Beta-1,4 N-acetylgalactosaminyltransferase 1 (B4GALNT1) in Homo sapiens [Q00973]

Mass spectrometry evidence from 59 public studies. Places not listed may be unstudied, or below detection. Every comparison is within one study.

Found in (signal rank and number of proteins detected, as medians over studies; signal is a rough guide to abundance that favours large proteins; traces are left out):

- LPS141 cells  #1200 of 6600 (1 study)
- cerebrospinal fluid  #830 of 1300 (3 studies, 210 to 960)
- iPSC-derived dopaminergic neurons  #2200 of 8800 (1 study)
- SCaBER cells  #1800 of 5400 (1 study)
- Purkinje cells  #1600 of 3400 (1 study)
- induced neurons  #2900 of 6200 (3 studies, 1900 to 4000)
- OV231 cells  #3300 of 7200 (1 study)
- liver  #3700 of 6600 (2 studies, 3200 to 4200)
- iPSC-derived cortical neurons  #3100 of 4600 (1 study)
- dentate gyrus  #3300 of 4900 (1 study)
- HEK293 cells  #4300 of 8400 (2 studies, 1100 to 7600)
- iPSC-derived neurons  #3900 of 6900 (3 studies, 2200 to 4000)
- A549 cells  #4300 of 7900 (1 study)
- prefrontal cortex  #4500 of 8500 (1 study)
- glioma stem cells  #4200 of 7000 (1 study)
- NCI-H2030 cells  #4400 of 7900 (1 study)
- KYSE-270 cells  #4600 of 8300 (1 study)
- OVCAR-3 cells  #4400 of 7300 (1 study)
- NB1 cells  #4600 of 8300 (2 studies, 3700 to 5600)
- MAST109 cells  #4800 of 8700 (1 study)
- cerebral organoids  #4500 of 7800 (1 study)
- Mast97 cells  #4900 of 8700 (1 study)
- SH-SY5Y cells  #4800 of 8100 (2 studies, 4300 to 5200)
- Hs 578T cells  #4000 of 5800 (1 study)
- KCNR cells  #5400 of 8700 (1 study)
- TT cells  #5200 of 8100 (1 study)
- 1321N1 cells  #6100 of 11000 (1 study)
- MCF-7 cells  #5200 of 7800 (1 study)
- K562 cells  #5200 of 7500 (1 study)
- U2OS cells  #5800 of 8700 (3 studies, 4400 to 6300)
- Merkel cell carcinoma xenograft tumor (Homo sapiens with Mus musculus)  #7200 of 11000 (1 study)

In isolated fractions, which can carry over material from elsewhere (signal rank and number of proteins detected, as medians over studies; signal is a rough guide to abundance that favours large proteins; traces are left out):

- PANC-1 cells, culture medium  #320 of 1200 (1 study)

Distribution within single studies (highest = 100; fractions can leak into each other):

- bone cancer cell lines 100, autonomic ganglia cancer cell lines 85, lung cancer cell lines 74, endometrium cancer cell lines 60, down to stomach cancer cell lines 16
- HCC1187 cells 100, BT-549 cells 77, HCC1569 cells 59, LCC2 cells 54, down to SK-BR-3 cells 35
- HCC38 cells 100, HCC1143 cells 93, MDA-MB-157 cells 81, SUM149PT cells 78, down to HCC1419 cells 40
- BT-549 cells 100, HCC2157 cells 79, HCC1599 cells 61, HCC1937 cells 56, down to MDA-MB-453 cells 35
- LPS141 cells 100, NCI-H2030 cells 4, K562 cells 2, SK-MEL-147 cells 2, down to MCF7 cells 1

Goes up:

- cortical organoids (IDMA medium) vs undifferentiated iPSCs — 10-week cortical organoids differentiated from human induced pluripotent stem cells vs human induced pluripotent stem cells (UCLiOO017-A-1 line) — quantified only in IDMA organoid (n=3)
- cortical organoids (BrainPhys medium) vs undifferentiated iPSCs — 10-week cortical organoids differentiated from human induced pluripotent stem cells vs human induced pluripotent stem cells (UCLiOO017-A-1 line) — quantified only in BrainPhys organoid (n=3)
- covalent PIN1 inhibitor CL41 vs DMSO — cultured human cells — 2× (n=2)
- covalent PIN1 inhibitor CL71 vs DMSO — cultured human cells — 2× (n=2)
- covalent PIN1 inhibitor CL74 vs DMSO — cultured human cells — 1.7× (n=2)
- Torin plus CK2 inhibitor vs Torin alone — cultured human cells (FamC set) — 1.6× (n=4)
- 14 days of differentiation (PBS) vs undifferentiated — human neural stem cells differentiated in culture for 14 days vs human neural stem cells in culture — 1.8× (n=3)
- YRDC knockdown vs control knockdown, both in high threonine medium — human GSC456 glioblastoma stem cells — 1.7× (n=4)
- chronic heat stress 39 °C for 4 days vs 37 °C, Hsp90α knockout — human HEK293T cells — 1.5× (n=3)
- chronic heat stress 39 °C for 4 days vs 37 °C, Hsp90β knockout — human HEK293T cells — 2.9× (n=3)
- elesclomol with CuCl2 vs vehicle (DMSO) — human HT-1080 fibrosarcoma cells — 1.4× (n=3)
- RSL3 vs vehicle (DMSO) — human HT-1080 fibrosarcoma cells — 2.4× (n=3)
- Ngn2-induced neurons (18 days) vs hiPSCs — human hiPSC-derived Ngn2-induced neurons vs human hiPSCs — 12× (n=2)
- day 1 vs day 0 of neuronal differentiation — H9 human embryonic stem cells differentiating into induced neurons by NGN2 induction — 16× (n=2)
- day 2 vs day 0 of neuronal differentiation — H9 human embryonic stem cells differentiating into induced neurons by NGN2 induction — 41× (n=2)
- day 4 vs day 0 of neuronal differentiation — H9 human embryonic stem cells differentiating into induced neurons by NGN2 induction — 36× (n=2)
- day 6 vs day 0 of neuronal differentiation — H9 human embryonic stem cells differentiating into induced neurons by NGN2 induction — 100× (n=2); this study has 3 more such comparisons
- 9 days of differentiation vs undifferentiated iPSCs — human iPSC-derived NGN2-induced glial-free excitatory neurons (igNeurons) differentiated from iPSCs — quantified only in Day 9 (n=3)
- day 40 neurons vs undifferentiated iPSCs — human iPSC-derived NGN2-induced glial-free excitatory neurons (igNeurons) differentiated from iPSCs — quantified only in Day 40 (n=3)
- day 7 of neuronal induction vs undifferentiated iPSCs — human iPSC-derived cells carrying doxycycline-inducible NGN2, cultured feeder-free — quantified only in Day 7 neurons (n=3)
- day 14 of neuronal induction vs undifferentiated iPSCs — human iPSC-derived cells carrying doxycycline-inducible NGN2, cultured feeder-free — quantified only in Day 14 neurons (n=3)
- pitavastatin (24 h) vs DMSO, in BRAF-inhibitor resistant cells — human K029A melanoma cells — 1.5× (n=3)
- chronic BRAF-inhibitor resistant vs parental, both DMSO-treated — human K029A melanoma cells — 7.4× (n=3)
- long-term estrogen-deprived (LTED) cells in their own estrogen-free medium vs parental cells in normal medium — human MCF7 breast cancer cells — 2× (n=3)
- differentiated vs undifferentiated, wild type — human SH-SY5Y neuroblastoma cells — quantified only in Diff WT (n=3)
- FT671 vs DMSO, undifferentiated — human SH-SY5Y neuroblastoma cells — quantified only in Undiff FT671 (n=3)
- retinoic acid in 10% FBS for 6 days vs undifferentiated — human SH-SY5Y neuroblastoma cells — 5.2× (n=3)
- retinoic acid then retinoic acid plus TPA in 10% FBS for 6 days vs undifferentiated — human SH-SY5Y neuroblastoma cells — 2.3× (n=3)
- retinoic acid in 3% FBS for 6 days vs undifferentiated — human SH-SY5Y neuroblastoma cells — 5.2× (n=3)

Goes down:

- riboflavin-deficient vs 1 µM riboflavin medium, 144 h — human A375 melanoma cells — 1.8× (n=5)
- SARS-CoV-2 infection (24 h) vs uninfected — human A549-ACE2 cells — 1.4× (n=2)
- STBD1 siRNA knockdown vs control siRNA — human clear cell renal cell carcinoma (ccRCC) cell line cells — 3.2× (n=3)
- 5 µM FRB44 vs untreated — patient-derived GNS166 glioma stem cells cultured as adherent neural stem cell cultures — 2.6× (n=4)
- 5 µM FRB56 vs untreated — patient-derived GNS166 glioma stem cells cultured as adherent neural stem cell cultures — 2.3× (n=4)
- chronic heat stress 39 °C for 1 day vs 37 °C, Hsp90α knockout — human HEK293T cells — 1.5× (n=3)
- miR-34a vs negative control siRNA — human HEK293T cells — 1.3× (n=5)
- abasic-modified miR-34a vs negative control siRNA — human HEK293T cells — 1.4× (n=5)
- day 3 of neuronal differentiation vs undifferentiated iPSCs — human KOLF2.1J iPSCs differentiated into neurons in culture — 12× (n=5)
- day 7 of neuronal differentiation vs undifferentiated iPSCs — human KOLF2.1J iPSCs differentiated into neurons in culture — 2.5× (n=5)
- day 14 of neuronal differentiation vs undifferentiated iPSCs — human KOLF2.1J iPSCs differentiated into neurons in culture — 2.6× (n=5)
- day 21 of neuronal differentiation vs undifferentiated iPSCs — human KOLF2.1J iPSCs differentiated into neurons in culture — 2.9× (n=5)
- pitavastatin plus GGPP vs pitavastatin alone, in BRAF-inhibitor resistant cells — human K029A melanoma cells — 1.6× (n=3)
- tamoxifen-resistant (TAMR) vs parental, both serum-starved and unstimulated — human MCF7 breast cancer cells — 2.3× (n=3)
- RMC-7977 (168 h) vs DMSO — human PANC-1 pancreatic cancer cells — 1.6× (n=3)

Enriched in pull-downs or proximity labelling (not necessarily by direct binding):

- probe 1 vs Navtemadlin alone without probe — streptavidin-enriched proteins from human SJSA-1 cells photo-crosslinked with clickable probes — quantified only in Probe 1 (n=4)
- probe 2 vs Navtemadlin alone without probe — streptavidin-enriched proteins from human SJSA-1 cells photo-crosslinked with clickable probes — quantified only in Probe 2 (n=4)
- OB-b3 probe (1 µM) vs null probe (20 µM) — biotin-azide Neutravidin pull-downs of photo-crosslinked probe-labelled proteins from human SJSA-1 cells — 4× (n=4)
- OP-1 probe (10 µM) vs null probe (20 µM) — biotin-azide Neutravidin pull-downs of photo-crosslinked probe-labelled proteins from human SJSA-1 cells — 5.9× (n=4)
- PP-2 probe (5 µM) vs null probe (20 µM) — biotin-azide Neutravidin pull-downs of photo-crosslinked probe-labelled proteins from human SJSA-1 cells — 7× (n=4)
- OB-b3 probe vs parent compound OB-b alone — streptavidin-type (NeutrAvidin) enrichment of probe-labelled proteins from human SJSA-1 cells — 4× (n=4)
- probe PP-2 vs parent compound without probe — biotin-neutravidin enrichments of photo-crosslinked, clicked proteins from human SJSA-1 osteosarcoma cells — quantified only in probe (n=4)

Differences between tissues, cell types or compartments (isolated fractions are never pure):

- extracellular vesicles vs input CSF — Homo sapiens cerebrospinal fluid — 36× higher (n=2, technical repeats)

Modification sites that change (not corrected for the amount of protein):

- K524 acetylation (Q00973): MS-275 (3 µM, 24 h) vs untreated — human HAP1 cells — 1.5× higher (n=3)